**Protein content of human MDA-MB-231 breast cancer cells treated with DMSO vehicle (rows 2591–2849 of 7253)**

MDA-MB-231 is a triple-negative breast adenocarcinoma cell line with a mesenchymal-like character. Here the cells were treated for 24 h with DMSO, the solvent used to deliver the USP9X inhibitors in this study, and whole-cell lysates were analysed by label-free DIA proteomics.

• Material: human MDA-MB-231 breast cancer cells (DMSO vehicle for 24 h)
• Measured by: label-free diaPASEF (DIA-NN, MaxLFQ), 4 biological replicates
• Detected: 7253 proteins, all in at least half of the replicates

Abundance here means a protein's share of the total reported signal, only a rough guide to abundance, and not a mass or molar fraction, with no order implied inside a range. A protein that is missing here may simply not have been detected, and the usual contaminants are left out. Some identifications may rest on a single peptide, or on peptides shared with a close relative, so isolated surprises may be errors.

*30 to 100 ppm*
gene	description
AACS	Acetoacetyl-CoA synthetase
ACAA1	3-ketoacyl-CoA thiolase, peroxisomal
ACACA	Acetyl-CoA carboxylase 1
ACOT1	Acyl-coenzyme A thioesterase 1
ACSS2	Acetyl-coenzyme A synthetase, cytoplasmic
ACYP1	Acylphosphatase-1
ADAM9	Disintegrin and metalloproteinase domain-containing protein 9
ADAMTS1	A disintegrin and metalloproteinase with thrombospondin motifs 1
AFDN	Afadin
AGL	Glycogen debranching enzyme
AHCTF1	Protein ELYS
AK4	Adenylate kinase 4, mitochondrial
AKAP8L	A-kinase anchor protein 8-like
ANKRD17/ANKHD1	Ankyrin repeat domain-containing protein 17
ANKRD50	Ankyrin repeat domain-containing protein 50
APIP	Methylthioribulose-1-phosphate dehydratase
ARFIP2	Arfaptin-2
ARHGAP18	Rho GTPase-activating protein 18
ASPSCR1	Tether containing UBX domain for GLUT4
ATP6V1H	V-type proton ATPase subunit H
B2M	Beta-2-microglobulin
BCAR1	Breast cancer anti-estrogen resistance protein 1
C11orf54	Ester hydrolase C11orf54
C4A/C4B	Complement C4-A
C8orf33	UPF0488 protein C8orf33
CAMK2G	Calcium/calmodulin-dependent protein kinase type II subunit gamma
CASK	Peripheral plasma membrane protein CASK
CBL	E3 ubiquitin-protein ligase CBL
CC2D1A	Coiled-coil and C2 domain-containing protein 1A
CD46	Membrane cofactor protein
CDC23	Cell division cycle protein 23 homolog
CDK5	Cyclin-dependent kinase 5
CDK6	Cyclin-dependent kinase 6
CEMIP2	Cell surface hyaluronidase CEMIP2
CGGBP1	CGG triplet repeat-binding protein 1
CHMP1B	Charged multivesicular body protein 1b
CLASP1	CLIP-associating protein 1
CLPX	ATP-dependent clpX-like chaperone, mitochondrial
CMSS1	Protein CMSS1
CMTR1	Cap-specific mRNA (nucleoside-2'-O-)-methyltransferase 1
CNOT1	CCR4-NOT transcription complex subunit 1
CNPY3	Protein canopy homolog 3
COA7	Cytochrome c oxidase assembly factor 7
COL8A1	Collagen alpha-1(VIII) chain
COMT	Catechol O-methyltransferase
COPS8	COP9 signalosome complex subunit 8
CPD	Carboxypeptidase D
CPPED1	Serine/threonine-protein phosphatase CPPED1
CPSF1	Cleavage and polyadenylation specificity factor subunit 1
CREB1	Cyclic AMP-responsive element-binding protein 1
CRK	Adapter molecule crk
CST4/CST1	Cystatin-S
CTSA	Lysosomal protective protein
CYHR1	Cysteine and histidine-rich protein 1
DAGLB	Diacylglycerol lipase-beta
DALRD3	DALR anticodon-binding domain-containing protein 3
DCAF13	DDB1- and CUL4-associated factor 13
DCXR	L-xylulose reductase
DHRS7B	Dehydrogenase/reductase SDR family member 7B
DIABLO	Diablo IAP-binding mitochondrial protein
DIP2B	Disco-interacting protein 2 homolog B
DNAAF5	Dynein axonemal assembly factor 5
DUSP12	Dual specificity protein phosphatase 12
EEF1AKMT2	EEF1A lysine methyltransferase 2
EI24	Etoposide-induced protein 2.4 homolog
EIPR1	EARP and GARP complex-interacting protein 1
ELP1	Elongator complex protein 1
EMC8	ER membrane protein complex subunit 8
ENAH	Protein enabled homolog
EPG5	Ectopic P granules protein 5 homolog
ERAL1	GTPase Era, mitochondrial
ERGIC3	Endoplasmic reticulum-Golgi intermediate compartment protein 3
FAHD1	Oxaloacetate tautomerase FAHD1, mitochondrial
FAM98A	Protein FAM98A
FMR1	Fragile X messenger ribonucleoprotein 1
FNBP1	Formin-binding protein 1
FTL	Ferritin light chain
GADD45GIP1	Large ribosomal subunit protein mL64
GALK1	Galactokinase
GALM	Galactose mutarotase
GATD3	Glutamine amidotransferase-like class 1 domain-containing protein 3, mitochondrial
GET4	Golgi to ER traffic protein 4 homolog
GFM1	Elongation factor G, mitochondrial
GNL3L	Guanine nucleotide-binding protein-like 3-like protein
GOLGA7	Golgin subfamily A member 7
GOLPH3	Golgi phosphoprotein 3
GOPC	Golgi-associated PDZ and coiled-coil motif-containing protein
GRN	Progranulin
GSDMD	Gasdermin-D
GSPT2	Eukaryotic peptide chain release factor GTP-binding subunit ERF3B
GSTM1	Glutathione S-transferase Mu 1
GSTT2/GSTT2B	Glutathione S-transferase theta-2
HAGH	Hydroxyacylglutathione hydrolase, mitochondrial
HMBS	Porphobilinogen deaminase
HSPA14	Heat shock 70 kDa protein 14
IDH2	Isocitrate dehydrogenase [NADP], mitochondrial
IMP4	U3 small nucleolar ribonucleoprotein protein IMP4
IPO8	Importin-8
IST1	IST1 homolog
ITCH	E3 ubiquitin-protein ligase Itchy homolog
ITGA5	Integrin alpha-5
IWS1	Protein IWS1 homolog
JUP/CTNNB1	Junction plakoglobin
KAT5	Histone acetyltransferase KAT5
KIF14	Kinesin-like protein KIF14
KIF22	Kinesin-like protein KIF22
KYAT3	Kynurenine--oxoglutarate transaminase 3
LAMB3	Laminin subunit beta-3
LARS2	Leucine--tRNA ligase, mitochondrial
LCLAT1	Lysocardiolipin acyltransferase 1
LEO1	RNA polymerase-associated protein LEO1
LIMS1	LIM and senescent cell antigen-like-containing domain protein 1
LPXN	Leupaxin
LRRC20	Leucine-rich repeat-containing protein 20
LRRFIP2	Leucine-rich repeat flightless-interacting protein 2
LSG1	Large subunit GTPase 1 homolog
LYPLAL1	Lysophospholipase-like protein 1
MCAM	Cell surface glycoprotein MUC18
MCCC2	Methylcrotonoyl-CoA carboxylase beta chain, mitochondrial
MCU	Calcium uniporter protein, mitochondrial
MEMO1	Protein MEMO1
MEN1	Menin
METTL5	rRNA N(6)-adenosine-methyltransferase METTL5
MMGT1	ER membrane protein complex subunit 5
MMUT	Methylmalonyl-CoA mutase, mitochondrial
MPST	3-mercaptopyruvate sulfurtransferase
MRM3	rRNA methyltransferase 3, mitochondrial
MRPL10	Large ribosomal subunit protein uL10m
MRPL11	Large ribosomal subunit protein uL11m
MRPL13	Large ribosomal subunit protein uL13m
MRPL23	Large ribosomal subunit protein uL23m
MRPL24	Large ribosomal subunit protein uL24m
MRPL44	Large ribosomal subunit protein mL44
MRPL47	Large ribosomal subunit protein uL29m
MRPL50	Large ribosomal subunit protein mL50
MRPS11	Small ribosomal subunit protein uS11m
MRPS18A	Large ribosomal subunit protein mL66
MRPS33	Small ribosomal subunit protein mS33
MRPS35	Small ribosomal subunit protein mS35
MT-CYB	Cytochrome b
MT-ND4	NADH-ubiquinone oxidoreductase chain 4
MTHFD2	Bifunctional methylenetetrahydrofolate dehydrogenase/cyclohydrolase, mitochondrial
MTPAP	Poly(A) RNA polymerase, mitochondrial
MYO3B	Myosin-IIIb
NACC1	Nucleus accumbens-associated protein 1
NAE1	NEDD8-activating enzyme E1 regulatory subunit
NAPG	Gamma-soluble NSF attachment protein
NAXE	NAD(P)H-hydrate epimerase
NDUFAF4	NADH dehydrogenase [ubiquinone] 1 alpha subcomplex assembly factor 4
NEK9	Serine/threonine-protein kinase Nek9
NGDN	Neuroguidin
NIBAN1	Protein Niban 1
NIPBL	Nipped-B-like protein
NOL10	Nucleolar protein 10
NPC1L1	NPC1-like intracellular cholesterol transporter 1
NUDT4	Diphosphoinositol polyphosphate phosphohydrolase 2
NUFIP2	FMR1-interacting protein NUFIP2
NXN	Nucleoredoxin
OARD1	ADP-ribose glycohydrolase OARD1
OGFOD1	Prolyl 3-hydroxylase OGFOD1
OTUD4	OTU domain-containing protein 4
PAF1	RNA polymerase II-associated factor 1 homolog
PALS2	Protein PALS2
PAM16	Mitochondrial import inner membrane translocase subunit TIM16
PAPOLA	Poly(A) polymerase alpha
PARG	Poly(ADP-ribose) glycohydrolase
PFDN1	Prefoldin subunit 1
PHC2	Polyhomeotic-like protein 2
PIGT	GPI-anchor transamidase component PIGT
PITHD1	PITH domain-containing protein 1
PLBD2	Putative phospholipase B-like 2
PLCG1	1-phosphatidylinositol 4,5-bisphosphate phosphodiesterase gamma-1
PLS1	Plastin-1
POGLUT3	Protein O-glucosyltransferase 3
POP1	Ribonucleases P/MRP protein subunit POP1
POR	NADPH--cytochrome P450 reductase
PPAN	Suppressor of SWI4 1 homolog
PPFIA1	Liprin-alpha-1
PPM1F	Protein phosphatase 1F
PRKAB2/PRKAB1	5'-AMP-activated protein kinase subunit beta-2
PRKCD	Protein kinase C delta type
PRKCI	Protein kinase C iota type
PRNP	Major prion protein
PRP4K	Serine/threonine-protein kinase PRP4 homolog
PRRC2A	Protein PRRC2A
QNG1	Queuosine 5'-phosphate N-glycosylase/hydrolase
QRICH1	Transcriptional regulator QRICH1
RAB12	Ras-related protein Rab-12
RAB31/RAB22A	Ras-related protein Rab-31
RABGGTB	Geranylgeranyl transferase type-2 subunit beta
RAD21	Double-strand-break repair protein rad21 homolog
RALBP1	RalA-binding protein 1
RBM15	RNA-binding protein 15
RBM27	RNA-binding protein 27
RBM4	RNA-binding protein 4
RBMX2	RNA-binding motif protein, X-linked 2
RFTN1	Raftlin
RPIA	Ribose-5-phosphate isomerase
RPP38	Ribonuclease P protein subunit p38
RPRD1A	Regulation of nuclear pre-mRNA domain-containing protein 1A
RRAS2	Ras-related protein R-Ras2
RSRC2	Arginine/serine-rich coiled-coil protein 2
SCO1	Protein SCO1 homolog, mitochondrial
SEC24A	Protein transport protein Sec24A
SERINC3	Serine incorporator 3
SLC27A1	Long-chain fatty acid transport protein 1
SLC39A7	Zinc transporter SLC39A7
SLC44A2	Choline transporter-like protein 2
SLC4A1AP	Kanadaptin
SMAP2	Stromal membrane-associated protein 2
SMARCA1	SWI/SNF-related matrix-associated actin-dependent regulator of chromatin subfamily A member 1
SMARCA4	SWI/SNF-related matrix-associated actin-dependent regulator of chromatin subfamily A member 4
SMARCC1	SWI/SNF complex subunit SMARCC1
SNX5	Sorting nexin-5
SPATS2L	SPATS2-like protein
SSU72	RNA polymerase II subunit A C-terminal domain phosphatase SSU72
STIM1	Stromal interaction molecule 1
STUB1	E3 ubiquitin-protein ligase CHIP
STX12	Syntaxin-12
STX5	Syntaxin-5
STXBP2	Syntaxin-binding protein 2
SUPT6H	Transcription elongation factor SPT6
TBC1D23	TBC1 domain family member 23
THG1L	Probable tRNA(His) guanylyltransferase
THUMPD1	THUMP domain-containing protein 1
TMED8	Protein TMED8
TMEM205	Transmembrane protein 205
TNKS1BP1	182 kDa tankyrase-1-binding protein
TPRKB	EKC/KEOPS complex subunit TPRKB
TRAPPC1	Trafficking protein particle complex subunit 1
TRMT5	tRNA (guanine(37)-N(1))-methyltransferase
TRMT6	tRNA (adenine(58)-N(1))-methyltransferase non-catalytic subunit TRM6
TRNT1	CCA tRNA nucleotidyltransferase 1, mitochondrial
TSFM	Elongation factor Ts, mitochondrial
TXNRD3	Thioredoxin reductase 3
UBA3	NEDD8-activating enzyme E1 catalytic subunit
UBA5	Ubiquitin-like modifier-activating enzyme 5
UBAP1	Ubiquitin-associated protein 1
UBE2V2	Ubiquitin-conjugating enzyme E2 variant 2
UBE4B	Ubiquitin conjugation factor E4 B
UBR5	E3 ubiquitin-protein ligase UBR5
UHRF1	E3 ubiquitin-protein ligase UHRF1
UNG	Uracil-DNA glycosylase
UPF3B	Regulator of nonsense transcripts 3B
USP15	Ubiquitin carboxyl-terminal hydrolase 15
UTP11	Probable U3 small nucleolar RNA-associated protein 11
UTP4	U3 small nucleolar RNA-associated protein 4 homolog
VAC14	Protein VAC14 homolog
VMP1	Vacuole membrane protein 1
VPS25	Vacuolar protein-sorting-associated protein 25
WDFY1	WD repeat and FYVE domain-containing protein 1
WDR44	WD repeat-containing protein 44
WDR46	WD repeat-containing protein 46
WIZ	Protein Wiz
YES1	Tyrosine-protein kinase Yes
YIF1B	Protein YIF1B
YTHDF1	YTH domain-containing family protein 1
ZC3H14	Zinc finger CCCH domain-containing protein 14
ZC3H7A	Zinc finger CCCH domain-containing protein 7A